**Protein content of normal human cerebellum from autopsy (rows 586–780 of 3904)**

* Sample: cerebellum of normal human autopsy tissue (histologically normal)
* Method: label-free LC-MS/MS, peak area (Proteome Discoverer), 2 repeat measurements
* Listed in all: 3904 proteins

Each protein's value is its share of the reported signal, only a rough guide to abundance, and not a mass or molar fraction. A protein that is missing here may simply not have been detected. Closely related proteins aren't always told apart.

symbol,description,abundance (ppm),found in
PRKCG,Protein kinase C gamma type,190,2/2
ILF3,Interleukin enhancer-binding factor 3,190,2/2
NME2,Nucleoside diphosphate kinase B,190,2/2
NPTN,Neuroplastin,190,2/2
ARPC4,Actin-related protein 2/3 complex subunit 4,190,2/2
EEF2,Elongation factor 2,190,2/2
MAPRE3,Microtubule-associated protein RP/EB family member 3,190,2/2
DDX39B,Spliceosome RNA helicase DDX39B,190,2/2
HSPA4L,Heat shock 70 kDa protein 4L,190,2/2
AARS1,"Alanine--tRNA ligase, cytoplasmic",190,2/2
H1-10,Histone H1.10,190,2/2
FGA,Fibrinogen alpha chain,190,2/2
DNM1L,Dynamin-1-like protein,190,2/2
TCP1,T-complex protein 1 subunit alpha,180,2/2
RHOG,Rho-related GTP-binding protein RhoG,180,2/2
OLA1,Obg-like ATPase 1,180,2/2
KPNB1,Importin subunit beta-1,180,2/2
VPS35,Vacuolar protein sorting-associated protein 35,180,2/2
ETFA,"Electron transfer flavoprotein subunit alpha, mitochondrial",180,2/2
SLC1A2,Excitatory amino acid transporter 2,180,2/2
RPL18,Large ribosomal subunit protein eL18,180,2/2
CSTB,Cystatin-B,180,2/2
ATP5MG,"ATP synthase F(0) complex subunit g, mitochondrial",180,2/2
CAPZA2,F-actin-capping protein subunit alpha-2,180,2/2
ACTN1,Alpha-actinin-1,180,2/2
EIF4A3,Eukaryotic initiation factor 4A-III,180,2/2
NIPSNAP2,Protein NipSnap homolog 2,180,2/2
FXYD6,FXYD domain-containing ion transport regulator 6,180,2/2
NTM,Neurotrimin,180,2/2
ETFB,Electron transfer flavoprotein subunit beta,180,2/2
ECHS1,"Enoyl-CoA hydratase, mitochondrial",180,2/2
PFKP,"ATP-dependent 6-phosphofructokinase, platelet type",180,2/2
ALDH1A2,Retinal dehydrogenase 2,180,2/2
ALDH1A3,Retinaldehyde dehydrogenase 3,180,2/2
RAB13,Ras-related protein Rab-13,180,2/2
CADM2,Cell adhesion molecule 2,170,2/2
PSPC1,Paraspeckle component 1,170,2/2
SET,Protein SET,170,2/2
RAB5C,Ras-related protein Rab-5C,170,2/2
C1QBP,"Complement component 1 Q subcomponent-binding protein, mitochondrial",170,2/2
DDX39A,ATP-dependent RNA helicase DDX39A,170,2/2
NDUFA2,NADH dehydrogenase [ubiquinone] 1 alpha subcomplex subunit 2,170,2/2
DECR1,"2,4-dienoyl-CoA reductase [(3E)-enoyl-CoA-producing], mitochondrial",170,2/2
GNG2,Guanine nucleotide-binding protein G(I)/G(S)/G(O) subunit gamma-2,170,2/2
PPM1H,Protein phosphatase 1H,170,2/2
GLO1,Lactoylglutathione lyase,170,2/2
MTPN,Myotrophin,170,2/2
PSIP1,PC4 and SFRS1-interacting protein,170,2/2
UBE2V1,Ubiquitin-conjugating enzyme E2 variant 1,170,2/2
RPLP2,Large ribosomal subunit protein P2,170,2/2
ADH5,Alcohol dehydrogenase class-3,170,2/2
SLIRP,"SRA stem-loop-interacting RNA-binding protein, mitochondrial",170,2/2
LTA4H,Leukotriene A-4 hydrolase,170,2/2
CTBP1,C-terminal-binding protein 1,170,2/2
PPT1,Palmitoyl-protein thioesterase 1,170,2/2
CCT5,T-complex protein 1 subunit epsilon,170,2/2
AP1B1,AP-1 complex subunit beta-1,170,2/2
HNRNPF,Heterogeneous nuclear ribonucleoprotein F,170,2/2
HDGFL3,Hepatoma-derived growth factor-related protein 3,170,2/2
CEND1,Cell cycle exit and neuronal differentiation protein 1,170,2/2
PRPH,Peripherin,170,2/2
PAFAH1B1,Platelet-activating factor acetylhydrolase IB subunit beta,170,2/2
SEPTIN9,Septin-9,170,2/2
ACTR3,Actin-related protein 3,170,2/2
SDHA,"Succinate dehydrogenase [ubiquinone] flavoprotein subunit, mitochondrial",160,2/2
CADPS2,Calcium-dependent secretion activator 2,160,2/2
PDHA1,"Pyruvate dehydrogenase E1 component subunit alpha, somatic form, mitochondrial",160,2/2
TXN,Thioredoxin,160,2/2
PDIA6,Protein disulfide-isomerase A6,160,2/2
ATP6V1D,V-type proton ATPase subunit D,160,2/2
NRAS,GTPase NRas,160,2/2
APMAP,Adipocyte plasma membrane-associated protein,160,2/2
AHCY,Adenosylhomocysteinase,160,2/2
SLC6A1,Sodium- and chloride-dependent GABA transporter 1,160,2/2
DNAJC5,DnaJ homolog subfamily C member 5,160,2/2
MAP2,Microtubule-associated protein 2,160,2/2
RTN1,Reticulon-1,160,2/2
CD44,CD44 antigen,160,2/2
RTCB,RNA-splicing ligase RtcB homolog,160,2/2
NDRG4,Protein NDRG4,160,2/2
RAB11B,Ras-related protein Rab-11B,160,2/2
DCTN2,Dynactin subunit 2,160,2/2
ACLY,ATP-citrate synthase,160,2/2
GAPDHS,"Glyceraldehyde-3-phosphate dehydrogenase, testis-specific",160,2/2
PFKL,"ATP-dependent 6-phosphofructokinase, liver type",160,2/2
CYFIP2,Cytoplasmic FMR1-interacting protein 2,160,2/2
CYFIP1,Cytoplasmic FMR1-interacting protein 1,160,2/2
AHCYL1,S-adenosylhomocysteine hydrolase-like protein 1,160,2/2
NHERF1,Na(+)/H(+) exchange regulatory cofactor NHE-RF1,160,2/2
RPS25,Small ribosomal subunit protein eS25,150,2/2
CADM4,Cell adhesion molecule 4,150,2/2
KCTD12,BTB/POZ domain-containing protein KCTD12,150,2/2
NDUFA5,NADH dehydrogenase [ubiquinone] 1 alpha subcomplex subunit 5,150,2/2
CTTNBP2,Cortactin-binding protein 2,150,1/2
ATP6V1E1,V-type proton ATPase subunit E 1,150,2/2
NDUFA13,NADH dehydrogenase [ubiquinone] 1 alpha subcomplex subunit 13,150,2/2
GSTM5,Glutathione S-transferase Mu 5,150,2/2
NDUFA6,NADH dehydrogenase [ubiquinone] 1 alpha subcomplex subunit 6,150,2/2
BIN1,Myc box-dependent-interacting protein 1,150,2/2
MSN,Moesin,150,2/2
VASH1,Tubulinyl-Tyr carboxypeptidase 1,150,1/2
ATP5MF,"ATP synthase F(0) complex subunit f, mitochondrial",150,2/2
IMPA1,Inositol monophosphatase 1,150,2/2
VAPB,Vesicle-associated membrane protein-associated protein B/C,150,2/2
RDX,Radixin,150,2/2
H1-5,Histone H1.5,150,2/2
PIN1,Peptidyl-prolyl cis-trans isomerase NIMA-interacting 1,150,2/2
GATD3B,"Glutamine amidotransferase-like class 1 domain-containing protein 3B, mitochondrial",150,2/2
SEPTIN2,Septin-2,150,2/2
RPL12,Large ribosomal subunit protein uL11,150,2/2
KIF5B,Kinesin-1 heavy chain,150,2/2
KIF5A,Kinesin heavy chain isoform 5A,150,2/2
KIF5C,Kinesin heavy chain isoform 5C,150,2/2
AHCYL2,Adenosylhomocysteinase 3,150,2/2
HIBADH,"3-hydroxyisobutyrate dehydrogenase, mitochondrial",150,2/2
AKR7A2,Aflatoxin B1 aldehyde reductase member 2,150,2/2
NOVA1,RNA-binding protein Nova-1,150,2/2
DDX1,ATP-dependent RNA helicase DDX1,150,2/2
SPTB,"Spectrin beta chain, erythrocytic",150,2/2
LAMP2,Lysosome-associated membrane glycoprotein 2,150,2/2
AFG3L2,Mitochondrial inner membrane m-AAA protease component AFG3L2,150,2/2
RHOB,Rho-related GTP-binding protein RhoB,150,2/2
CAPZA1,F-actin-capping protein subunit alpha-1,140,2/2
MRGPRF,Mas-related G-protein coupled receptor member F,140,2/2
KCTD16,BTB/POZ domain-containing protein KCTD16,140,2/2
UBE2L3,Ubiquitin-conjugating enzyme E2 L3,140,2/2
RALA,Ras-related protein Ral-A,140,2/2
MTCH2,Mitochondrial carrier homolog 2,140,2/2
PRKDC,DNA-dependent protein kinase catalytic subunit,140,2/2
RPS20,Small ribosomal subunit protein uS10,140,2/2
SLC25A18,Mitochondrial glutamate carrier 2,140,2/2
CRYL1,Lambda-crystallin homolog,140,2/2
NDUFS6,"NADH dehydrogenase [ubiquinone] iron-sulfur protein 6, mitochondrial",140,2/2
UBE2V2,Ubiquitin-conjugating enzyme E2 variant 2,140,2/2
ACOT13,Acyl-coenzyme A thioesterase 13,140,2/2
RNH1,Ribonuclease inhibitor,140,2/2
FUS,RNA-binding protein FUS,140,2/2
SV2A,Synaptic vesicle glycoprotein 2A,140,2/2
MAPRE2,Microtubule-associated protein RP/EB family member 2,140,2/2
PGLS,6-phosphogluconolactonase,140,2/2
TMEM109,Voltage-gated monoatomic cation channel TMEM109,140,2/2
NID1,Nidogen-1,140,2/2
KRT2,"Keratin, type II cytoskeletal 2 epidermal",140,2/2
PHYHIP,Phytanoyl-CoA hydroxylase-interacting protein,140,2/2
GANAB,Neutral alpha-glucosidase AB,140,2/2
NDUFB10,NADH dehydrogenase [ubiquinone] 1 beta subcomplex subunit 10,140,2/2
LGALSL,Galectin-related protein,140,2/2
CA1,Carbonic anhydrase 1,140,2/2
PPP2R1B,Serine/threonine-protein phosphatase 2A 65 kDa regulatory subunit A beta isoform,140,2/2
MAT2A,S-adenosylmethionine synthase isoform type-2,140,2/2
TERF2IP,Telomeric repeat-binding factor 2-interacting protein 1,140,2/2
NDUFC2,NADH dehydrogenase [ubiquinone] 1 subunit C2,140,2/2
TOMM70,Mitochondrial import receptor subunit TOM70,140,2/2
CLTA,Clathrin light chain A,140,2/2
ARL6IP1,ADP-ribosylation factor-like protein 6-interacting protein 1,140,2/2
AQP1,Aquaporin-1,140,2/2
ADD3,Gamma-adducin,140,2/2
CLVS1,Clavesin-1,140,2/2
USP5,Ubiquitin carboxyl-terminal hydrolase 5,140,2/2
UBE2M,NEDD8-conjugating enzyme Ubc12,140,2/2
SYNPR,Synaptoporin,140,2/2
PCBP4,Poly(rC)-binding protein 4,140,2/2
PGD,"6-phosphogluconate dehydrogenase, decarboxylating",140,2/2
S100A1,Protein S100-A1,130,2/2
IGHG4,Immunoglobulin heavy constant gamma 4,130,2/2
NAPG,Gamma-soluble NSF attachment protein,130,2/2
ARHGEF6,Rho guanine nucleotide exchange factor 6,130,2/2
EZR,Ezrin,130,2/2
STMN1,Stathmin,130,2/2
EEF1G,Elongation factor 1-gamma,130,2/2
ELAVL1,ELAV-like protein 1,130,2/2
ACSL6,Long-chain-fatty-acid--CoA ligase 6,130,2/2
RPSA,Small ribosomal subunit protein uS2,130,2/2
MYO5A,Unconventional myosin-Va,130,2/2
TRIM2,Tripartite motif-containing protein 2,130,2/2
CAMK4,Calcium/calmodulin-dependent protein kinase type IV,130,2/2
ATP2A1,Sarcoplasmic/endoplasmic reticulum calcium ATPase 1,130,2/2
OGDH,2-oxoglutarate dehydrogenase complex component E1,130,2/2
HINT2,Adenosine 5'-monophosphoramidase HINT2,130,2/2
HDGF,Hepatoma-derived growth factor,130,2/2
ANK3,Ankyrin-3,130,2/2
GRID2,"Glutamate receptor ionotropic, delta-2",130,2/2
RPH3A,Rabphilin-3A,130,2/2
SARS1,"Serine--tRNA ligase, cytoplasmic",130,2/2
CAP1,Adenylyl cyclase-associated protein 1,130,2/2
ORM1,Alpha-1-acid glycoprotein 1,130,2/2
CAPZB,F-actin-capping protein subunit beta,130,2/2
CADPS,Calcium-dependent secretion activator 1,130,2/2
MRAS,Ras-related protein M-Ras,130,2/2
PRXL2A,Peroxiredoxin-like 2A,130,2/2
ARPC5L,Actin-related protein 2/3 complex subunit 5-like protein,130,2/2
NDUFS8,"NADH dehydrogenase [ubiquinone] iron-sulfur protein 8, mitochondrial",130,2/2
DAO,D-amino-acid oxidase,130,2/2
HDHD2,Haloacid dehalogenase-like hydrolase domain-containing protein 2,130,2/2
RAB18,Ras-related protein Rab-18,130,2/2